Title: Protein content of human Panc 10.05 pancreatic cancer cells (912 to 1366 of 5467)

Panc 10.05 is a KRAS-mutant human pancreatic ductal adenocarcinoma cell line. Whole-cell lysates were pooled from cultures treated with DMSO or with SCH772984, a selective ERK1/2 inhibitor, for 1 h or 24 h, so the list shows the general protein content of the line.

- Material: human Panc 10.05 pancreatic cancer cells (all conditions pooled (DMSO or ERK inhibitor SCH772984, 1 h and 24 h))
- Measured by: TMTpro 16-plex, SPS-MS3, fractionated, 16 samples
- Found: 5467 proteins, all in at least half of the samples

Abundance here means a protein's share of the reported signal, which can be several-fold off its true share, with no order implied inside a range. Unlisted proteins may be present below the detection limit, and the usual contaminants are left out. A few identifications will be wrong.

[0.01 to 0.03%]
- AARSD1
- ABCC2
- ABCF2
- ACAT2
- ACIN1
- ACOT9
- ACSL3
- ACTL6A
- ACTR1A
- ADAM10
- ADSS2
- AFDN
- AGRN
- AHCTF1
- AIMP2
- AK3
- ALYREF
- ANKHD1
- ANP32E
- ANPEP
- AP1B1
- AP1G1
- APEH
- APMAP
- AQR
- ARFGEF1
- ARFGEF2
- ARHGAP1
- ARL1
- ARMC6
- ARPC1B
- ARPC4
- ARPC5
- ASNS
- ATAD2
- ATG3
- ATOX1
- ATP13A1
- ATP5F1C
- ATP5PB
- ATP5PO
- BAG3
- BAIAP2
- BCLAF1
- BLVRA
- BLVRB
- BROX
- BUB3
- BZW2
- C11orf54
- C1QBP
- CAPZA2
- CARHSP1
- CBX1
- CCN1
- CD109
- CDH1
- CDK2
- CELF1
- CENPF
- CEP170
- CHAMP1
- CHCHD3
- CHID1
- CIT
- CMPK1
- CNP
- COASY
- COMT
- COPE
- COPS4
- COPS6
- COPZ1
- CORO1B
- CPNE3
- CPSF6
- CSNK2A1/CSNK2A3
- CSNK2B
- CUL1
- DAP3
- DARS2
- DAZAP1
- DBT
- DCTN2
- DDAH2
- DDX19A
- DDX23
- DDX42
- DENR
- DERA
- DHCR7
- DHFR
- DHX30
- DNAJA1
- DNAJC7
- DNAJC9
- DNPEP
- DOCK7
- DTYMK
- DYNC1I2
- ECH1
- EEF1E1
- EFHD2
- EIF2B1
- EIF3D
- EIF3K
- EIF4E
- ELAVL1
- ELOB
- ELP1
- EML4
- EP400
- ERBIN
- ERGIC1
- ERH
- ERLIN1
- ERMP1
- ESYT2
- EXOC4
- EXOC5
- EXOC8
- EXOSC10
- FABP5
- FAM83H
- FBXL18
- FCHO2
- FKBP15
- FKBP5
- FMR1
- FRYL
- FTSJ3
- FUBP1
- FUS
- GALNT3
- GBE1
- GDA
- GEMIN5
- GFUS
- GGCT
- GLG1
- GLOD4
- GLS
- GLUD1/GLUD2
- GNG12
- GNL3
- GOLGA3
- GORASP2
- GPX4
- GRN
- GSN
- GSS
- H1-5
- H2AZ2/H2AZ1
- HECTD1
- HEXB
- HGS
- HINT2
- HMGN1
- HMGN2
- HMOX2
- HNRNPH3
- HOOK2
- HPRT1
- HSD17B12
- IDH3A
- IDH3B
- IFI35
- IGF2BP2
- ILK
- INTS13
- IPO4
- IST1
- ITPRID2
- IVD
- KDM1A
- KHDRBS1
- KIF11
- KIF14
- KIF23
- KIF4A
- KIFBP
- KNTC1
- KPNA4
- KRR1
- L2HGDH
- LAMA5
- LAMB1
- LAMB3
- LCN2
- LIG1
- LPP
- LYPLA1
- MAN1A1
- MAP2
- MAP2K1
- MAP2K2
- MAPK3
- MAPRE1
- MARK2
- MAT2A
- MAT2B
- MCCC2
- MELTF
- MEPCE
- METAP1
- METTL1
- MISP
- MMAB
- MOGS
- MON2
- MRE11
- MRPL12
- MSH2
- MTHFD2
- MTPN
- MUC1
- MVK
- MYO1E
- NAA10
- NASP
- NCAPG
- NCK1
- NDRG1
- NDUFS1
- NDUFS2
- NDUFS3
- NEK7
- NELFB
- NFKB2
- NHLRC2
- NIBAN2
- NKRF
- NLN
- NMES1
- NMI
- NOL11
- NSDHL
- NT5C3A
- NUCB1
- NUCB2
- NUCKS1
- NUP107
- NUP54
- NUP62
- OASL
- OCIAD1
- OGT
- OPA1
- OSTF1
- PABPC4
- PACSIN2
- PAPOLA
- PARP4
- PATJ
- PDAP1
- PDCD6
- PDHB
- PDLIM5
- PDLIM7
- PEA15
- PFKFB2
- PFKL
- PGLS
- PHIP
- PKP3
- PLS1
- POLR2A
- POLRMT
- PPA2
- PPAT
- PPME1
- PPP1R7
- PPP2R5D
- PPP5C
- PRCC
- PRDX4
- PRIM2
- PRKAR2A
- PRMT3
- PRMT5
- PRPF4
- PRPF40A
- PRPF6
- PRPS2
- PSMB2
- PSMB8
- PSMD12
- PSMD14
- PSMD7
- PSMD8
- PSMD9
- PSPC1
- PTBP3
- PTK2
- PTPA
- PTPN1
- PUM3
- PXN
- QARS1
- QDPR
- QNG1
- RABGAP1
- RAD21
- RAD50
- RAE1
- RAI14
- RALY
- RAP1B/RAP1BL
- RAP1GDS1
- RBM4
- RCC2
- REEP5
- RO60
- ROCK2
- RPA1
- RPL21
- RPL26/RPL26L1
- RPL27
- RPL27A
- RPL32
- RPL35
- RPL36
- RPRD1B
- RPS14
- RPS23
- RRS1
- RTCA
- RTRAF
- S100A10
- SAE1
- SAMM50
- SART1
- SART3
- SCRIB
- SCRN1
- SDHB
- SEC22B
- SEC23B
- SEC23IP
- SETD3
- SF1
- SFXN1
- SGTA
- SH3BGRL
- SH3GL1
- SH3GLB2
- SKIC2
- SKIC3
- SKP1
- SLC25A11
- SLC3A2
- SLFN5
- SLK
- SMARCC2
- SNRPA
- SNRPA1
- SNRPD2
- SNRPD3
- SNX1
- SNX6
- SON
- SPAG9
- SPR
- SQLE
- SRI
- SRP14
- SRP54
- SRPK1
- SRPRA
- SRSF2
- SRSF5
- STAG2
- STAT6
- STK24
- STK39
- STK4
- STOML2
- STT3A
- STXBP2
- STXBP3
- SUCLA2
- SUGT1
- SUMO2
- SUPT5H
- SUPT6H
- TATDN1
- TBC1D15
- TBC1D2
- TBCD
- TBCE
- TBL1XR1
- TBL3
- TCEA1
- TCERG1
- TGOLN2
- THRAP3
- TIMM44
- TK1
- TLN2
- TM9SF3
- TMED10
- TMEM205
- TMEM214
- TMEM33
- TOR1AIP1
- TP53BP1
- TPP2
- TPX2
- TRIM33
- TRIM47
- TRIP10
- TRIP12
- TSEN34
- TUBGCP2
- TWF1
- TXLNA
- UACA
- UBE2M
- UBQLN1
- UBQLN4
- UBR5
- UCHL3
- UFD1
- UFL1
- UFM1
- UNC45A
- UPF2
- UQCRFS1/UQCRFS1P1
- USP10
- USP15
- USP24
- USP39
- USP47
- UTP4
- VAPB
- VDAC3
- VKORC1L1
- VPS4A
- VWA8
- WAPL
- WASHC5
- WDR11
- WDR20
- WDR36
- XAB2
- XPNPEP1
- XPO4
- XPO7
- YME1L1
- YTHDF3
- YWHAH
- ZC3H15
- ZC3H18
- ZC3HAV1
- ZPR1